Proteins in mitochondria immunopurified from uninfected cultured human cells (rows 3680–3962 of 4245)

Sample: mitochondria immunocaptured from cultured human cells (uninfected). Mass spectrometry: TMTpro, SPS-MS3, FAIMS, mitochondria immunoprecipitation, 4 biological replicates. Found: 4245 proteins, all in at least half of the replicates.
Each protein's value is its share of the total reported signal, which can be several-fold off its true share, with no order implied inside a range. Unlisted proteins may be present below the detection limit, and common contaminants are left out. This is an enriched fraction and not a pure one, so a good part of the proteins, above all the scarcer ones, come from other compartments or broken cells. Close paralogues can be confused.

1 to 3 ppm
ACTL6A – Actin-like protein 6A
AFG2B – ATPase family gene 2 protein homolog B
AGFG1 – Arf-GAP domain and FG repeat-containing protein 1
AIDA – Axin interactor, dorsalization-associated protein
AK6 – Adenylate kinase isoenzyme 6
AKT1S1 – Proline-rich AKT1 substrate 1
ALG2 – Alpha-1,3/1,6-mannosyltransferase ALG2
ALKBH5 – RNA demethylase ALKBH5
ANAPC7 – Anaphase-promoting complex subunit 7
ANXA11 – Annexin A11
ANXA6 – Annexin A6
AP3S1 – AP-3 complex subunit sigma-1
ARL6IP6 – ADP-ribosylation factor-like protein 6-interacting protein 6
ARMCX4 – Armadillo repeat-containing X-linked protein 4
ATIC – Bifunctional purine biosynthesis protein ATIC
ATP7A – Copper-transporting ATPase 1
B4GALNT1 – Beta-1,4 N-acetylgalactosaminyltransferase 1
BCAM – Basal cell adhesion molecule
BCR – Breakpoint cluster region protein
BECN1 – Beclin-1
BRCA1 – Breast cancer type 1 susceptibility protein
BRD3 – Bromodomain-containing protein 3
BRD8 – Bromodomain-containing protein 8
BRPF1 – Peregrin
BUB1B – Mitotic checkpoint serine/threonine-protein kinase BUB1 beta
C1orf52 – UPF0690 protein C1orf52
C1orf94 – Uncharacterized protein C1orf94
CAMSAP2 – Calmodulin-regulated spectrin-associated protein 2
CASP7 – Caspase-7
CCAR1 – Cell division cycle and apoptosis regulator protein 1
CDK7 – Cyclin-dependent kinase 7
CELSR1 – Cadherin EGF LAG seven-pass G-type receptor 1
CENPX – Centromere protein X
CEP97 – Centrosomal protein of 97 kDa
CHORDC1 – Cysteine and histidine-rich domain-containing protein 1
CNOT2 – CCR4-NOT transcription complex subunit 2
COPS4 – COP9 signalosome complex subunit 4
COPZ1 – Coatomer subunit zeta-1
CPLX1 – Complexin-1
CPSF2 – Cleavage and polyadenylation specificity factor subunit 2
CPVL – Probable serine carboxypeptidase CPVL
CRABP2 – Cellular retinoic acid-binding protein 2
CSTF1 – Cleavage stimulation factor subunit 1
DCAF4 – DDB1- and CUL4-associated factor 4
DCAF8/PEX19 – DDB1- and CUL4-associated factor 8
DDI2 – Protein DDI1 homolog 2
DDX20 – Probable ATP-dependent RNA helicase DDX20
DDX49 – Probable ATP-dependent RNA helicase DDX49
DHCR24 – Delta(24)-sterol reductase
DHDDS – Dehydrodolichyl diphosphate synthase complex subunit DHDDS
DLGAP5 – Disks large-associated protein 5
DPY19L1 – Dpy-19 like C-mannosyltransferase 1
DSC2 – Desmocollin-2
DUSP23 – Dual specificity protein phosphatase 23
DYNC1I2 – Cytoplasmic dynein 1 intermediate chain 2
E2F6 – Transcription factor E2F6
E2F7 – Transcription factor E2F7
EEF1A2 – Elongation factor 1-alpha 2
EIF3M – Eukaryotic translation initiation factor 3 subunit M
EIF4G3 – Eukaryotic translation initiation factor 4 gamma 3
ELL – RNA polymerase II elongation factor ELL
EMC6 – ER membrane protein complex subunit 6
EOLA2/EOLA1 – Protein EOLA2
EXT1 – Exostosin-1
EXT2 – Exostosin-2
FAM98B – Protein FAM98B
FANCM – Fanconi anemia group M protein
FASN – Fatty acid synthase
FBRS – Probable fibrosin-1
FBXO11 – F-box only protein 11
FBXO4 – F-box only protein 4
FKBP3 – Peptidyl-prolyl cis-trans isomerase FKBP3
FMNL2 – Formin-like protein 2
FNDC3B – Fibronectin type III domain-containing protein 3B
FOSL1 – Fos-related antigen 1
FTSJ1 – tRNA (cytidine(32)/guanosine(34)-2'-O)-methyltransferase
GALNT10 – Polypeptide N-acetylgalactosaminyltransferase 10
GAS2L1 – GAS2-like protein 1
GID8 – Glucose-induced degradation protein 8 homolog
GLB1 – Beta-galactosidase
GNA13 – Guanine nucleotide-binding protein subunit alpha-13
GPD1L – Glycerol-3-phosphate dehydrogenase 1-like protein
GPKOW – G-patch domain and KOW motifs-containing protein
GTF2F2 – General transcription factor IIF subunit 2
GTF2H3 – General transcription factor IIH subunit 3
GUSB – Beta-glucuronidase
HAUS6 – HAUS augmin-like complex subunit 6
HIRA – Protein HIRA
HLA-G – HLA class I histocompatibility antigen, alpha chain G
HLTF – Helicase-like transcription factor
HNRNPCL3/HNRNPCL4 – Heterogeneous nuclear ribonucleoprotein C-like 3
HOXC13/HOXA13 – Homeobox protein Hox-C13
HOXD9 – Homeobox protein Hox-D9
HSD17B12 – Very-long-chain 3-oxoacyl-CoA reductase
HUWE1 – E3 ubiquitin-protein ligase HUWE1
ID1 – DNA-binding protein inhibitor ID-1
IFRD2 – Interferon-related developmental regulator 2
INTS7 – Integrator complex subunit 7
IST1 – IST1 homolog
ITGA2 – Integrin alpha-2
KIAA1328 – Protein hinderin
KPNA4 – Importin subunit alpha-3
LAMA1 – Laminin subunit alpha-1
LATS1 – Serine/threonine-protein kinase LATS1
LCOR – Ligand-dependent corepressor
LGALS3BP – Galectin-3-binding protein
LOX – Protein-lysine 6-oxidase
LRP11 – Low-density lipoprotein receptor-related protein 11
LRRC40 – Leucine-rich repeat-containing protein 40
LRRC45 – Leucine-rich repeat-containing protein 45
LTBP4 – Latent-transforming growth factor beta-binding protein 4
LUC7L3 – Luc7-like protein 3
M6PR – Cation-dependent mannose-6-phosphate receptor
MAGOHB – Protein mago nashi homolog 2
MAN1B1 – Endoplasmic reticulum mannosyl-oligosaccharide 1,2-alpha-mannosidase
MAN2B2 – Epididymis-specific alpha-mannosidase
MAP1B – Microtubule-associated protein 1B
MAP6D1 – MAP6 domain-containing protein 1
MAPK14 – Mitogen-activated protein kinase 14
MATN2 – Matrilin-2
MBD2 – Methyl-CpG-binding domain protein 2
MCM5 – DNA replication licensing factor MCM5
MED27 – Mediator of RNA polymerase II transcription subunit 27
MED30 – Mediator of RNA polymerase II transcription subunit 30
MED7 – Mediator of RNA polymerase II transcription subunit 7
METTL13 – eEF1A lysine and N-terminal methyltransferase
MID1IP1 – Mid1-interacting protein 1
MLLT6 – Protein AF-17
MPI – Mannose-6-phosphate isomerase
MPP7 – MAGUK p55 subfamily member 7
MTMR4 – Phosphatidylinositol-3,5-bisphosphate 3-phosphatase MTMR4
NCR3LG1 – Natural cytotoxicity triggering receptor 3 ligand 1
NELFB – Negative elongation factor B
NFATC2IP – NFATC2-interacting protein
NFE2L1 – Endoplasmic reticulum membrane sensor NFE2L1
NFRKB – Nuclear factor related to kappa-B-binding protein
NME3 – Nucleoside diphosphate kinase 3
NME7 – Nucleoside diphosphate kinase homolog 7
NOC4L – Nucleolar complex protein 4 homolog
NOL3 – Nucleolar protein 3
NOPCHAP1 – NOP protein chaperone 1
NOTCH1 – Neurogenic locus notch homolog protein 1
NSMCE2 – E3 SUMO-protein ligase NSE2
PAK2 – Serine/threonine-protein kinase PAK 2
PAWR – PRKC apoptosis WT1 regulator protein
PBK – Lymphokine-activated killer T-cell-originated protein kinase
PCNX3 – Pecanex-like protein 3
PDCD10 – Programmed cell death protein 10
PDLIM7 – PDZ and LIM domain protein 7
PDS5B – Sister chromatid cohesion protein PDS5 homolog B
PEDS1 – Plasmanylethanolamine desaturase 1
PEX3 – Peroxisomal biogenesis factor 3
PFDN4 – Prefoldin subunit 4
PHF14 – PHD finger protein 14
PI4KA – Phosphatidylinositol 4-kinase alpha
PIK3R4 – Phosphoinositide 3-kinase regulatory subunit 4
PITX1 – Pituitary homeobox 1
PJA2 – E3 ubiquitin-protein ligase Praja-2
PKD2 – Polycystin-2
POLD2 – DNA polymerase delta subunit 2
POLR3F – DNA-directed RNA polymerase III subunit RPC6
POP4 – Ribonuclease P protein subunit p29
PPP1R12C – Protein phosphatase 1 regulatory subunit 12C
PPP2R1B – Serine/threonine-protein phosphatase 2A 65 kDa regulatory subunit A beta isoform
PPP5C – Serine/threonine-protein phosphatase 5
PRDM2 – PR domain zinc finger protein 2
PRDX6 – Peroxiredoxin-6
PRKAR1B – cAMP-dependent protein kinase type I-beta regulatory subunit
PROS1 – Vitamin K-dependent protein S
PRR12 – Proline-rich protein 12
PSMD12 – 26S proteasome non-ATPase regulatory subunit 12
PTGR3 – Prostaglandin reductase 3
PTPN13 – Tyrosine-protein phosphatase non-receptor type 13
PTPRJ – Receptor-type tyrosine-protein phosphatase eta
RAB11FIP3 – Rab11 family-interacting protein 3
RAB12 – Ras-related protein Rab-12
RABL6 – Rab-like protein 6
RARS1 – Arginine--tRNA ligase, cytoplasmic
REPS1 – RalBP1-associated Eps domain-containing protein 1
RFWD3 – E3 ubiquitin-protein ligase RFWD3
RHBDD3 – Rhomboid domain-containing protein 3
RHOC – Rho-related GTP-binding protein RhoC
RMI2 – RecQ-mediated genome instability protein 2
RNF114 – E3 ubiquitin-protein ligase RNF114
RNF20 – E3 ubiquitin-protein ligase BRE1A
RNF7 – RING-box protein 2
RPGRIP1L – Protein fantom
RPRD2 – Regulation of nuclear pre-mRNA domain-containing protein 2
RTRAF – RNA transcription, translation and transport factor protein
S100A10 – Protein S100-A10
SAE1 – SUMO-activating enzyme subunit 1
SAMD4B – Protein Smaug homolog 2
SAV1 – Protein salvador homolog 1
SBDS – Ribosome maturation protein SBDS
SCML2 – Sex comb on midleg-like protein 2
SEC24D – Protein transport protein Sec24D
SEMA3B – Semaphorin-3B
SEPTIN6 – Septin-6
SETD3 – Actin-histidine N-methyltransferase
SFSWAP – Splicing factor, suppressor of white-apricot homolog
SH3BGRL3 – SH3 domain-binding glutamic acid-rich-like protein 3
SHROOM1 – Protein Shroom1
SIPA1 – Signal-induced proliferation-associated protein 1
SLC12A9 – Solute carrier family 12 member 9
SLC19A1 – Reduced folate transporter
SLC26A6 – Solute carrier family 26 member 6
SLC38A2 – Sodium-coupled neutral amino acid symporter 2
SLC4A7 – Anion exchange protein
SQLE – Squalene monooxygenase
SRGAP2/SRGAP2C – SLIT-ROBO Rho GTPase-activating protein 2
SRM – Spermidine synthase
SRSF2 – Serine/arginine-rich splicing factor 2
SRSF8 – Serine/arginine-rich splicing factor 8
STIL – SCL-interrupting locus protein
STXBP2 – Syntaxin-binding protein 2
TACC3 – Transforming acidic coiled-coil-containing protein 3
TAF1D – TATA box-binding protein-associated factor RNA polymerase I subunit D
TAGLN – Transgelin
TALDO1 – Transaldolase
TASOR – Protein TASOR
TBL3 – Transducin beta-like protein 3
TBX3 – T-box transcription factor TBX3
TCEAL4 – Transcription elongation factor A protein-like 4
TCF12 – Transcription factor 12
TERF2 – Telomeric repeat-binding factor 2
TFAP2A/TFAP2B/TFAP2E – Transcription factor AP-2-alpha
TFPI – Tissue factor pathway inhibitor
TLK2 – Serine/threonine-protein kinase tousled-like 2
TLN2 – Talin-2
TMED2 – Transmembrane emp24 domain-containing protein 2
TMEM245 – Transmembrane protein 245
TNFAIP3 – Tumor necrosis factor alpha-induced protein 3
TNKS/TNKS2 – Poly [ADP-ribose] polymerase tankyrase-1
TNS3 – Tensin-3
TONSL – Tonsoku-like protein
TOPBP1 – DNA topoisomerase 2-binding protein 1
TOR1AIP2 – Torsin-1A-interacting protein 2
TOR3A – Torsin-3A
TOX4 – TOX high mobility group box family member 4
TPST2 – Protein-tyrosine sulfotransferase 2
TRAFD1 – TRAF-type zinc finger domain-containing protein 1
TREX1 – Three-prime repair exonuclease 1
TRIM23 – E3 ubiquitin-protein ligase TRIM23
TRIR – Telomerase RNA component interacting RNase
TTF1 – Transcription termination factor 1
TUBG1/TUBG2 – Tubulin gamma-1 chain
TUBGCP6 – Gamma-tubulin complex component 6
TXNL4B – Thioredoxin-like protein 4B
UBE2O – (E3-independent) E2 ubiquitin-conjugating enzyme
UBXN1 – UBX domain-containing protein 1
UBXN6 – UBX domain-containing protein 6
USP22/USP27X – Ubiquitin carboxyl-terminal hydrolase 22
USP43 – Ubiquitin carboxyl-terminal hydrolase 43
UTP15 – U3 small nucleolar RNA-associated protein 15 homolog
VASP – Vasodilator-stimulated phosphoprotein
WDR70 – WD repeat-containing protein 70
WRN – Bifunctional 3'-5' exonuclease/ATP-dependent helicase WRN
XRCC4 – DNA repair protein XRCC4
YIPF3 – Protein YIPF3
YY1 – Transcriptional repressor protein YY1
ZC3H4 – Zinc finger CCCH domain-containing protein 4
ZC3HAV1L – Zinc finger CCCH-type antiviral protein 1-like
ZCCHC4 – rRNA N(6)-adenosine-methyltransferase ZCCHC4
ZCCHC8 – Zinc finger CCHC domain-containing protein 8
ZDHHC17 – Palmitoyltransferase ZDHHC17
ZKSCAN8 – Zinc finger protein with KRAB and SCAN domains 8
ZNF263 – Zinc finger protein 263
ZNF407 – Zinc finger protein 407
ZSCAN29 – Zinc finger and SCAN domain-containing protein 29

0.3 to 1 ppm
BAZ2A – Bromodomain adjacent to zinc finger domain protein 2A
COL6A1 – Collagen alpha-1(VI) chain
EHBP1 – EH domain-binding protein 1
ELF2 – ETS-related transcription factor Elf-2
KCMF1 – E3 ubiquitin-protein ligase KCMF1
LPCAT4 – Lysophospholipid acyltransferase LPCAT4
MYO6 – Unconventional myosin-VI
ROCK1 – Rho-associated protein kinase 1
SCAP – Sterol regulatory element-binding protein cleavage-activating protein
SELENOK – Selenoprotein K
SYNE2 – Nesprin-2
TMEM248 – Transmembrane protein 248
TNIP2 – TNFAIP3-interacting protein 2
VCL – Vinculin